Title: Gem-associated protein 6 (GEMIN6), Homo sapiens

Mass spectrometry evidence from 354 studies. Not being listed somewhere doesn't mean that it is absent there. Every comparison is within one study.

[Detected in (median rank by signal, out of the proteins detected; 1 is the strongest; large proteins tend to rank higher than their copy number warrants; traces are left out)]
* hESC-derived organoids; rank 1600 of 7200 (1 study)
* HEK293T cells (Homo sapiens with Severe acute respiratory syndrome coronavirus 2); rank 1700 of 5200 (1 study)
* MRC-5 cells; rank 1500 of 3500 (1 study)
* colon cancer cells; rank 2000 of 6100 (1 study)
* lymphoma cell lines; rank 2500 of 9100 (1 study)
* Flp-In 293 cells; rank 2400 of 7700 (1 study)
* Flp-In T-REx 293 cells; rank 2500 of 8300 (1 study)
* 293T cells (Homo sapiens with Severe acute respiratory syndrome coronavirus 2); rank 2500 of 7600 (1 study)
* LS1034 cells; rank 2600 of 7900 (1 study)
* OV81.2 cells; rank 2500 of 7200 (1 study)
* SK-N-BE(2)-C cells; rank 2000 of 4700 (1 study)
* 293T cells; rank 2600 of 7600 (1 study)
* A431 cells; rank 2700 of 7900 (3 studies, 1800 to 3800)
* HEK293 cells; rank 2600 of 7000 (31 studies, middle half 2300 to 3200)
* mobilized peripheral blood CD34+ cells; rank 2800 of 8300 (1 study)
* HEK293 Flp-In cells; rank 2900 of 8400 (1 study)
* LP-1 cells; rank 2800 of 8100 (1 study)
* HGEK-16 gingival keratinocytes (Homo sapiens with Aggregatibacter aphrophilus with Aggregatibacter actinomycetemcomitans); rank 1900 of 3300 (1 study)
* A2780 cells; rank 2800 of 7600 (2 studies, 2700 to 3000)
* A549-ACE2 cells (Homo sapiens with Severe acute respiratory syndrome-related coronavirus); rank 2500 of 5700 (1 study)
* Ramos cells; rank 2700 of 6600 (3 studies, 2100 to 4500)
* OPM-2 cells; rank 3000 of 8100 (1 study)
* cultured adipocytes; rank 2600 of 6000 (1 study)
* aortic smooth muscle cells; rank 2400 of 5300 (1 study)
* DAOY cells; rank 2800 of 7000 (1 study)
* EBC-1 cells; rank 2900 of 7100 (1 study)
* A375R cells; rank 2600 of 5600 (1 study)
* HGEK-16 gingival keratinocytes; rank 1900 of 3100 (1 study)
* Huh7 cells (Homo sapiens with Severe acute respiratory syndrome coronavirus 2); rank 3000 of 7600 (1 study)
* leukemic stem/progenitor cells; rank 3000 of 7800 (1 study)
* EGI-1 cells; rank 2600 of 5800 (1 study)
* ChiPS4 cells; rank 2200 of 3900 (1 study)
* IMR-90 cells; rank 3000 of 7500 (1 study)
* telencephalic organoids; rank 2700 of 5900 (1 study)
* HGEK-16 gingival keratinocytes (Homo sapiens with Aggregatibacter aphrophilus); rank 2000 of 3300 (1 study)
* GSC456 glioblastoma stem cells; rank 3000 of 7000 (1 study)
* dermal fibroblasts; rank 2800 of 5900 (3 studies, 1400 to 5200)
* MEL202 R625G-DEG cells; rank 3200 of 7900 (1 study)
* OCI-AML3 cells; rank 2400 of 4300 (1 study)
* H460 cells; rank 3000 of 6500 (1 study)
* SeAx cells; rank 2200 of 3500 (1 study)
* A549 cells (Homo sapiens with Influenza A virus); rank 3400 of 8600 (3 studies, 3400 to 3600)
* T cells; rank 2700 of 5400 (1 study)
* A375 cells; rank 2900 of 6200 (10 studies, middle half 2800 to 3700)
* HGEK-16 gingival keratinocytes (Homo sapiens with Aggregatibacter actinomycetemcomitans); rank 2200 of 3300 (1 study)
* LPS141 cells; rank 3000 of 6600 (1 study)
* SK-MEL-147 cells; rank 3400 of 8000 (1 study)
* cancer cell lines; rank 3200 of 6900 (2 studies, 1900 to 4400)
* A549-ACE2 cells (Homo sapiens with Severe acute respiratory syndrome coronavirus 2); rank 2800 of 5400 (2 studies, 2400 to 3200)
* HEL cells; rank 2900 of 5500 (1 study)
* induced pluripotent stem cells; rank 3400 of 7800 (12 studies, middle half 2800 to 4300)
* embryoid bodies; rank 3300 of 7200 (1 study)
* urothelial cells (Homo sapiens with BK polyomavirus); rank 3400 of 7500 (1 study)
* urothelial cells; rank 3400 of 7500 (1 study)
* U1 cells (Homo sapiens with Human immunodeficiency virus 1); rank 3200 of 6400 (1 study)
* prostate cancer cells; rank 3900 of 9600 (1 study)
* HEK293T cells; rank 3000 of 5800 (30 studies, middle half 2600 to 3400)
* JeKo-1 cells; rank 2900 of 5500 (1 study)
* HaCaT cells; rank 3600 of 8400 (3 studies, 3300 to 4500)
* pancreatic cancer cells; rank 3300 of 7000 (2 studies, 3000 to 3700)
* Huh7 xenograft tumor (Homo sapiens with Mus musculus); rank 2600 of 4400 (1 study)
* OVCAR-8 cells; rank 3300 of 6600 (1 study)
* umbilical vein endothelial cells; rank 3200 of 6500 (1 study)
* A549-ACE2 cells; rank 3000 of 5400 (2 studies, 2700 to 3300)
* iPSC-derived cardiomyocytes; rank 4200 of 11000 (1 study)
* pluripotent stem cells; rank 3000 of 5600 (1 study)
* RKO cells; rank 3500 of 7300 (3 studies, 2800 to 3700)
* HFFF-TERT fibroblasts; rank 3400 of 7000 (1 study)
* melanoma cells; rank 3600 of 7400 (1 study)
* SW480 cells; rank 3600 of 7400 (6 studies, 2600 to 6000)
* A549 cells; rank 3500 of 7100 (14 studies, middle half 3200 to 4200)
* SaOS-2 cells; rank 3500 of 7000 (1 study)
* Kasumi-1 cells; rank 2800 of 4500 (2 studies, 1400 to 4100)
* UM-UC-3 cells; rank 3000 of 5200 (1 study)
* HAP1 cells; rank 3500 of 7100 (8 studies, middle half 3200 to 4000)
* NCI-H2030 cells; rank 3300 of 6200 (1 study)
* HFFF-TERT fibroblasts (Homo sapiens with Vaccinia virus); rank 3600 of 7200 (1 study)
* SUM159PT cells; rank 3300 of 6000 (4 studies, 2400 to 3400)
* 1321N1 cells; rank 4400 of 11000 (1 study)
* iPSC-derived midbrain progenitor cells; rank 3500 of 6700 (1 study)
* MD55A3 cells; rank 3700 of 7700 (1 study)
* MM.1S cells; rank 3400 of 6100 (4 studies, 2600 to 4400)
* 22Rv1 cells; rank 3400 of 6300 (4 studies, 2200 to 4400)
* MFM223 and MDA-MB-231 cells; rank 3600 of 6900 (1 study)
* RPE-1 cells; rank 2900 of 4600 (1 study)
* AML cells; rank 3500 of 6600 (1 study)
* Jurkat cells; rank 3500 of 6500 (9 studies, middle half 3300 to 4000)
* SK-MEL-2 cells; rank 3500 of 6600 (1 study)
* A549 cells (Homo sapiens with Severe acute respiratory syndrome coronavirus 2); rank 2900 of 4500 (1 study)
* K029A cells; rank 3500 of 6300 (1 study)
* NCI-H1975 cells; rank 3900 of 7900 (1 study)
* MIA PaCa-2 cells; rank 3600 of 6900 (4 studies, 2800 to 4300)
* U-937 cells; rank 3400 of 5800 (3 studies, 1800 to 4000)
* HCT116 cells; rank 3700 of 7000 (14 studies, middle half 3300 to 4700)
* BLM cells; rank 3900 of 7700 (1 study)
* BeWo b30 cells; rank 2800 of 4000 (1 study)
* U2OS cells; rank 3700 of 7000 (6 studies, 3100 to 4300)
* Huh7 cells; rank 3800 of 7500 (8 studies, middle half 3000 to 4400)
* HaCaT cells (Homo sapiens with Human alphaherpesvirus 1); rank 3400 of 5800 (1 study)
* NCI-H23 cells; rank 3500 of 6100 (2 studies, 1900 to 5100)
* T47D cells; rank 3400 of 5900 (1 study)
* Huh7 cells (Homo sapiens with SARS coronavirus); rank 3600 of 6500 (1 study)
* T-REx-293 cells; rank 3800 of 7100 (2 studies, 2900 to 4600)
* stem cell-derived cerebral organoids; rank 3300 of 5600 (1 study)
* MV4-11 cells; rank 3900 of 7400 (3 studies, 3000 to 4800)
* HUVEC; rank 4100 of 8500 (3 studies, 3800 to 5600)
* A549 cells (Homo sapiens with Simian adenovirus Y25 with Severe acute respiratory syndrome coronavirus 2); rank 3600 of 6400 (1 study)
* MAST109 cells; rank 4200 of 8700 (1 study)
* SK-N-SH cells (Homo sapiens with Severe acute respiratory syndrome coronavirus 2); rank 3100 of 4600 (1 study)
* HMC3 cells; rank 4100 of 8200 (1 study)
* MCF-7 cells; rank 4100 of 8000 (7 studies, 3100 to 5800)
* OVCAR-3 cells; rank 4200 of 8700 (2 studies, 3900 to 4600)
* SW620 cells; rank 3800 of 6800 (3 studies, 2900 to 3800)
* mesenchymal stem cells; rank 4000 of 7500 (1 study)
* induced hepatocytes; rank 3500 of 5900 (1 study)
* H9 embryonic stem cells; rank 3100 of 4600 (1 study)
* PANC-1 cells; rank 4100 of 7800 (3 studies, 4000 to 4300)
* GAMG cells; rank 3800 of 7000 (2 studies, 3600 to 4100)
* PC-3 cells; rank 4000 of 7500 (4 studies, 2900 to 5300)
* HT-1080 cells; rank 4200 of 8200 (3 studies, 2800 to 4400)
* A549 cells (Homo sapiens with Human adenovirus C serotype 5); rank 3500 of 5600 (1 study)
* renal proximal tubular epithelial cells; rank 4000 of 7500 (1 study)
* KCNR cells; rank 4400 of 8700 (1 study)
* KMS-34 cells; rank 3200 of 4700 (1 study)
* renal proximal tubular epithelial cells (Homo sapiens with BK polyomavirus); rank 4100 of 7500 (1 study)
* SKOV3-IP1 cells; rank 3700 of 6300 (1 study)
* SH-SY5Y cells; rank 4100 of 7500 (11 studies, middle half 3600 to 4700)
* MDA-MB-231 cells; rank 4600 of 9300 (5 studies, 2600 to 5100)
* HepG2 cells; rank 4300 of 8000 (8 studies, middle half 3900 to 4600)
* tumor pericytes; rank 3600 of 5600 (1 study)
* H441 cells; rank 4200 of 7600 (1 study)
* jejunal enteroids; rank 3900 of 6700 (1 study)
* A549 cells (Homo sapiens with Influenza B virus); rank 3600 of 5300 (1 study)
* A-498 cells; rank 4200 of 7400 (1 study)
* NB4 cells; rank 3800 of 6000 (1 study)
* MDA-MB-468 cells; rank 5100 of 11000 (1 study)
* Caco-2 cells (Homo sapiens with Severe acute respiratory syndrome coronavirus 2); rank 3900 of 6100 (2 studies, 3200 to 4500)
* HMy2.C1R cells; rank 4300 of 7700 (1 study)
* K562 cells; rank 4200 of 7000 (13 studies, middle half 3400 to 4400)
* QBI-293 cells; rank 4200 of 7000 (1 study)
* DLD-1 cells; rank 4800 of 9300 (2 studies, 4500 to 5100)
* fibroblasts (Homo sapiens with Human betaherpesvirus 5); rank 4200 of 6900 (1 study)
* NCI-H292 cells; rank 3900 of 6000 (1 study)
* MelJuSo cells; rank 4100 of 6700 (1 study)
* SK-N-BE(2) cells; rank 4200 of 6800 (2 studies, 3600 to 4700)
* SK-MEL-28 cells; rank 5300 of 11000 (1 study)
* Caco-2 cells; rank 4300 of 7100 (2 studies, 4100 to 4500)
* Mast97 cells; rank 4800 of 8700 (1 study)
* RCC4 cells; rank 4100 of 6300 (1 study)
* TIG-3 cells; rank 4200 of 6700 (1 study)
* MOLT-4 cells; rank 4000 of 6100 (1 study)
* LX-2 cells; rank 4400 of 7300 (2 studies, 4000 to 4800)
* BT-549 cells; rank 4500 of 7500 (1 study)
* PL-21 cells; rank 3900 of 5700 (1 study)
* SIG-M5 cells; rank 4000 of 5800 (1 study)
* skin organoid epidermis; rank 4400 of 7100 (1 study)
* PLB-985 cells; rank 4000 of 5900 (1 study)
* Ewing sarcoma cells; rank 4500 of 7300 (1 study)
* OV231 cells; rank 4400 of 7200 (1 study)
* T-ALL cells; rank 4500 of 7500 (1 study)
* KM12 cells; rank 4300 of 6700 (1 study)
* KG-1 cells; rank 4100 of 6000 (1 study)
* KM12SM cells; rank 4300 of 6700 (1 study)
* HEL92.1.7 cells; rank 4100 of 5800 (1 study)
* PSN1 cells; rank 5100 of 8900 (1 study)
* induced neurons; rank 5000 of 8700 (2 studies, 4000 to 6000)
* TEX cells; rank 4400 of 6800 (1 study)
* LNCaP cells; rank 4700 of 7700 (2 studies, 4500 to 5000)
* BE(2)-C cells; rank 4700 of 7400 (1 study)
* Calu-3 cells; rank 4700 of 7400 (2 studies, 4300 to 5100)
* MCF10A cells; rank 4700 of 7400 (3 studies, 3700 to 4900)
* brain endothelial cells; rank 5000 of 8500 (1 study)
* SW1463 cells; rank 5100 of 8600 (1 study)
* OCI-AML2 cells; rank 4200 of 6100 (1 study)
* neural progenitor cells; rank 4700 of 7500 (2 studies, 4400 to 5000)
* mesangial cells; rank 4500 of 6800 (1 study)
* colorectal cancer organoids; rank 4300 of 6200 (1 study)
* LS180 cells; rank 5700 of 11000 (1 study)
* BJ-5ta cells; rank 4400 of 6400 (1 study)
* U-87 MG cells; rank 4900 of 7900 (2 studies, 3900 to 5800)
* Calu-3 cells (Homo sapiens with Severe acute respiratory syndrome coronavirus 2); rank 4800 of 7400 (3 studies, 4400 to 4900)
* MCF7 and T47D cells; rank 4700 of 7400 (1 study)
* fibroblasts; rank 4700 of 7200 (2 studies, 4100 to 5300)
* CD4+ T cells; rank 4900 of 7700 (2 studies, 4500 to 5300)
* embryonic stem cells; rank 5000 of 8100 (4 studies, 2300 to 6400)
* OCI-Ly1 cells; rank 5000 of 7900 (1 study)
* HT-29 cells; rank 5400 of 9100 (3 studies, 5200 to 6300)
* Hep3B2.1-7 cells; rank 4600 of 6600 (1 study)
* aortic endothelial cells; rank 5300 of 8600 (1 study)
* cholangiocytes; rank 4900 of 7500 (1 study)
* lung endothelial cells; rank 5400 of 8500 (1 study)
* kidney endothelial cells; rank 5400 of 8500 (1 study)
* WM239A cells; rank 5000 of 7200 (1 study)
* colon organoids; rank 5100 of 7500 (1 study)
* MEG-01 cells; rank 5200 of 7400 (1 study)
* Merkel cell carcinoma xenograft tumor (Homo sapiens with Mus musculus); rank 6200 of 11000 (1 study)
* liver endothelial cells; rank 5600 of 8400 (1 study)
* ovarian tumor; rank 5800 of 8900 (1 study)
* colorectal tumor; rank 6200 of 10000 (1 study)
* cardiac endothelial cells; rank 5800 of 8400 (1 study)
* KYSE-270 cells; rank 5700 of 8300 (1 study)
* trophectoderm-like cells; rank 6000 of 8600 (1 study)
* head and neck squamous cell carcinoma tumor; rank 6300 of 9200 (1 study)
* kidney tubular epithelial cells; rank 6400 of 9200 (1 study)

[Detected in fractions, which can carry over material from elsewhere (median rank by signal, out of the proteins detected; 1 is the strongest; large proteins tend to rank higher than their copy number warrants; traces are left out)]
* HEK293 cells, polysome fractions 11-20; rank 450 of 2300 (1 study)
* HEK293F cells, sucrose cushion pellet; rank 520 of 2000 (1 study)
* HEK293 cells, polysome fractions 9-10; rank 660 of 2900 (1 study)
* HEK293F cells, cytoplasm; rank 1300 of 5700 (1 study)

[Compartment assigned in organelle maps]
* cytosol, including cytoskeleton; HCC827 cells, NCI-H322 cells, U251 cells

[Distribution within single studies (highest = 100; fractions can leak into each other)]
* haematopoietic and lymphoid cancer cell lines 100, autonomic ganglia cancer cell lines 75, urinary tract cancer cells 64, skin cancer cell lines 63, down to thyroid cancer cells 38
* embryoid bodies 100, induced pluripotent stem cells 84, foreskin fibroblasts 17
* A375 cells 100, SH-4 cells 52, RPMI-7951 cells 49, SK-MEL-1 cells 46, down to G-361 cells 31
* HEK293T cells 100, SK-N-AS cells 63, Jurkat cells 34, CAL-33 cells 32
* NCI-H2030 cells 100, SK-MEL-147 cells 64, Jurkat cells 55, A431 cells 52, down to LPS141 cells 37
* HLE cells 100, PH5CM-LTb1 cells 78, PH5CH-LTm cells 66, HLF cells 62, down to PLC/PRF/5 cells 36
* fractions of HEK293T cells: REEP5-positive ER membrane vesicles 100, microsomes 94, whole 49

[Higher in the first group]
* human A549 lung carcinoma cells | PRDX6 knockdown vs control siRNA, both with 4 Gy ionizing radiation | quantified only in PRDX6 KD + radiation (n=3)
* primary B cells isolated from human peripheral blood and cultured | EBV infection (2 days) vs uninfected | 1.9x (n=3)
* primary B cells isolated from human peripheral blood and cultured | EBV infection (4 days) vs uninfected | 2.6x (n=3)
* primary B cells isolated from human peripheral blood and cultured | EBV infection (7 days) vs uninfected | 2.3x (n=3)
* primary B cells isolated from human peripheral blood and cultured | EBV infection (14 days) vs uninfected | 2x (n=3)
* primary B cells isolated from human peripheral blood and cultured | EBV infection (28 days) vs uninfected | 1.7x (n=3)
* human Caco-2 cells | TNFa-mix vs untreated | quantified only in TNFa-mix (n=6)
* human Calu-3 cells | SARS-CoV-2 infection (24 h) vs mock | 1.4x (n=3)
* proliferative early-passage human IMR90 lung fibroblasts | Inflachromene (5 days) vs untreated | 2x (n=3)
* human induced pluripotent stem cells 201B7 vs human dermal fibroblasts HDF1388 in culture | iPSC 201B7 vs parental dermal fibroblasts | 1.6x (n=3)
* human iPSC-derived cardiomyocytes | day 60 vs day 5 of maturation, cTnC D65A mutant | 4.5x (n=3)
* human K029A melanoma cells | pitavastatin plus GGPP vs pitavastatin alone, in BRAF-inhibitor resistant cells | 1.4x (n=3)
* human K562 chronic myeloid leukemia cells and their imatinib-resistant derivative ImR | imatinib-resistant ImR vs parental K562, both drug-free | 2x (n=4)
* human LM3 hepatocellular carcinoma cells | MALAT1 knockdown vs negative control | 1.6x (n=3)
* IL-2 expanded human MAIT cells isolated from blood and cultured | stimulation (anti-CD3/CD28, IL-12, IL-18, 18 h) vs IL-2 only | 1.8x (n=4)
* human MCF-7 breast cancer cells | 3T3-L1A-derived extracellular vesicles (2 µg/ml, 48 h) vs untreated | 2x (n=9)
* in vitro differentiated human SGBS adipocytes | rosiglitazone vs DMSO (8 days) | 1.7x (n=3)
* human U-2 OS osteosarcoma cells | CPSF6 knockdown vs non-silencing control, both at 32 °C | 1.6x (n=4)

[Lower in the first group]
* human A375 melanoma cells | CR-1-31-B (10 nM, 36 h) vs DMSO | 1.5x (n=4)
* human A549 cells | PR8 wild-type influenza A virus infection vs mock | 1.8x (n=6)
* human A549 cells | PR8 virus with NS1 F103/M106 infection vs mock | 1.7x (n=6)
* human A549 lung adenocarcinoma cells pre-treated with interferon alpha | RTCB knockout vs non-targeting control, both pre-treated with interferon alpha | 1.6x (n=4)
* human A549-ACE2 cells | SARS-CoV-2 infection (24 h) vs mock | 1.8x (n=4)
* 10-week cortical organoids differentiated from human induced pluripotent stem cells vs human induced pluripotent stem cells (UCLiOO017-A-1 line) | cortical organoids (IDMA medium) vs undifferentiated iPSCs | 2x (n=3)
* human HCC827 lung adenocarcinoma cells | gefitinib-resistant HCC827/GR vs parental HCC827 | 1.7x (n=3)
* induced hepatocytes differentiated from human iPSCs in culture vs human induced pluripotent stem cells | induced hepatocytes vs iPSCs, both control | 2.4x (n=5)
* human hiPSC-derived Ngn2-induced neurons vs human hiPSCs | Ngn2-induced neurons (18 days) vs hiPSCs | 6.1x (n=2)
* H9 human embryonic stem cells differentiating into induced neurons by NGN2 induction | day 1 vs day 0 of neuronal differentiation | 1.6x (n=2)
* H9 human embryonic stem cells differentiating into induced neurons by NGN2 induction | day 2 vs day 0 of neuronal differentiation | 1.7x (n=2)
* H9 human embryonic stem cells differentiating into induced neurons by NGN2 induction | day 4 vs day 0 of neuronal differentiation | 1.7x (n=2)
* H9 human embryonic stem cells differentiating into induced neurons by NGN2 induction | day 6 vs day 0 of neuronal differentiation | 2.4x (n=2); this study has 4 more such comparisons
* human iPSC-derived cells carrying doxycycline-inducible NGN2, cultured feeder-free | day 7 of neuronal induction vs undifferentiated iPSCs | 2.1x (n=3)
* human iPSC-derived cells carrying doxycycline-inducible NGN2, cultured feeder-free | day 14 of neuronal induction vs undifferentiated iPSCs | 2.9x (n=3)
* human induced pluripotent stem cells differentiated into keratinocytes in culture | day 17 of differentiation vs day 0 | 1.9x (n=5)
* human NGN3-inducible iPSC-derived neurons (NGN3m line) differentiated in culture | day 5 vs day 0 of doxycycline-induced NGN3 differentiation | quantified only in Day 0 (n=3)
* human NGN3-inducible iPSC-derived neurons (NGN3m line) differentiated in culture | day 5 vs day 3 of doxycycline-induced NGN3 differentiation | quantified only in Day 3 (n=3)
* human Ff-I01 iPSCs differentiated into hepatocyte-like cells in 2D culture | day 7 of differentiation vs day 0 iPSCs | 1.9x (n=3)
* human Ff-I01 iPSCs differentiated into hepatocyte-like cells in 2D culture | day 9 of differentiation vs day 0 iPSCs | 2x (n=3)
* human Ff-I01 iPSCs differentiated into hepatocyte-like cells in 2D culture | day 11 of differentiation vs day 0 iPSCs | 2.6x (n=3)
* human Ff-I01 iPSCs differentiated into hepatocyte-like cells in 2D culture | day 13 of differentiation vs day 0 iPSCs | 3.4x (n=3); this study has 2 more such comparisons
* human LUHMES cells differentiated towards neurons in culture | day 15 of differentiation vs day 0, wild type | 5.4x (n=3)
* human PaTu-8902 pancreatic cancer cells | 500 nM brequinar (7 days) vs DMSO | 1.6x (n=3)
* human PaTu-8902 pancreatic cancer cells | 5 uM brequinar (7 days) vs DMSO | 1.3x (n=3)
* human PaTu-8988T pancreatic cancer cells | 5 uM brequinar (24 h) vs DMSO | 1.3x (n=3)
* human PC3 prostate cancer cells vs human RWPE-1 benign prostate epithelial cells | PC3 prostate cancer cells vs benign RWPE-1 cells, both in MEM | 1.8x (n=3)
* human ReNcell neural stem cells differentiated into neurons | day 8 vs day 0 of neuronal induction, 2D culture | 1.7x (n=2)
* human ReNcell neural stem cells differentiated into neurons | day 18 vs day 0 of neuronal induction, 2D culture | 2.3x (n=2)
* human ReNcell neural stem cells differentiated into neurons | day 8 vs day 0 of neuronal induction, 3D culture | 1.9x (n=2)
* human ReNcell neural stem cells differentiated into neurons | day 18 vs day 0 of neuronal induction, 3D culture | 2.2x (n=2)
* human RPE1 cells arrested in G1 with palbociclib | palbociclib 6 days vs 2 days | 1.5x (n=3)
* human SH-SY5Y neuroblastoma cells | differentiated vs undifferentiated, wild type | 1.6x (n=3)
* human SH-SY5Y neuroblastoma cells | FT671 vs DMSO, undifferentiated | 1.6x (n=3)
* human SH-SY5Y neuroblastoma cells | retinoic acid in 10% FBS for 6 days vs undifferentiated | 2x (n=3)
* human SH-SY5Y neuroblastoma cells | retinoic acid then retinoic acid plus TPA in 10% FBS for 6 days vs undifferentiated | 2x (n=3)
* human SH-SY5Y neuroblastoma cells | retinoic acid in 3% FBS for 6 days vs undifferentiated | 2x (n=3)
* human SH-SY5Y neuroblastoma cells | retinoic acid then retinoic acid plus TPA in 3% FBS for 6 days vs undifferentiated | 1.5x (n=3)
* full-thickness skin biopsies from leg wounds of healthy older adults | 7 days after wounding vs 1 day after wounding | 1.3x (n=14)
* human SUM159 breast cancer cells | MZ1-resistant vs parental | 3.2x (n=4)
* human U251 glioblastoma cells under continuous temozolomide treatment | temozolomide for 6 days vs untreated | 1.5x (n=5)
* human WI-38 fibroblast cells | aging vs control | 2.2x

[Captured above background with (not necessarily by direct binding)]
* streptavidin pull-downs of biotinylated proteins from human cells with doxycycline-inducible TurboID fusions | RAF1 catalytic domain-TurboID vs GFP-TurboID, both serum starved for 20 h | 2.2x (n=3)
* streptavidin pull-downs from human cells expressing miniTurbo-OPTN-GFP | biotin labeling vs no biotin, both after bafilomycin A1 pretreatment | 7.5x (n=4)
* streptavidin pull-downs of APEX2-labelled proteins from human HEK293 cells expressing APEX2-fused constructs | wild-type TTP-APEX2 pull-down vs GFP-APEX2 pull-down | 2.2x (n=3)
* Strep pull-downs from human HEK Flp-In T-REx cells expressing MIA40-Strep vs Strep pull-downs from human HEK Flp-In T-REx cells expressing no bait (mock) | MIA40-Strep pull-down vs mock control pull-down | quantified only in MIA40-Strep (n=8)
* Virotrap anti-FLAG pull-downs of particles from human HEK293T cells | NTR proteoform bait vs eDHFR control bait | quantified only in NTR proteoform (n=3)
* streptavidin pull-downs of biotinylated proteins from human HEK293T cells expressing BirA fusions | BirA-SMN vs BirA alone | quantified only in BirA-SMN (n=3)
* streptavidin pull-downs of APEX2-labelled proteins from doxycycline-induced human HEK293T cells expressing APEX2 fusion constructs | wild-type TTP-APEX2 pull-down vs GFP-APEX2 control | 2.2x (n=3)
* anti-FLAG pull-downs from human HKE3 colon cancer cells | FLAG-BAD pull-down vs empty vector pull-down | 6.1x (n=6)
* anti-GFP pull-downs from human Hs578T breast cancer cells expressing GFP-tagged bait vs anti-GFP pull-downs from human Hs578T breast cancer cells expressing GFP | GFP-SNRPD2 pull-down vs GFP alone | quantified only in SNRPD2 (n=4)
* streptavidin bead pull-downs from lysate of human INA-6 myeloma cells | probe BG135 pull-down vs control beads | 17x (n=3)
* streptavidin bead pull-downs from lysate of human INA-6 myeloma cells | probe BG137 pull-down vs control beads | 74x (n=3)
* anti-FLAG pull-downs from human U2OS cells overexpressing N-terminally FLAG-tagged constructs | FLAG-MRG15 wild type pull-down vs empty vector, no UV | quantified only in WT no UV (n=2)
* anti-FLAG pull-downs from human U2OS cells overexpressing N-terminally FLAG-tagged constructs | FLAG-MRG15 wild type pull-down vs empty vector, 1 h after UV | quantified only in WT UV (n=2)
* anti-ARID1A co-immunoprecipitations from human UROtsa urothelial cells | ARID1A antibody pull-down vs IgG control | 140x (n=3)

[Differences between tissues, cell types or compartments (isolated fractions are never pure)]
* Homo sapiens | fibroblasts vs iPSCs | 4.9x lower (n=3)
* Homo sapiens HEK293F cells | nuclear fraction vs cytoplasmic fraction | 2x lower (n=4)
* human HEK293T cells expressing cleavable epitope-tagged REEP5 | microsomes vs cell lysate | 1.7x higher (n=3)

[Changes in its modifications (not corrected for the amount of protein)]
* S166 phosphorylation (Q8WXD5): human DLD-1 cells | 10% serum (10 min) vs untreated | 22x lower (n=4)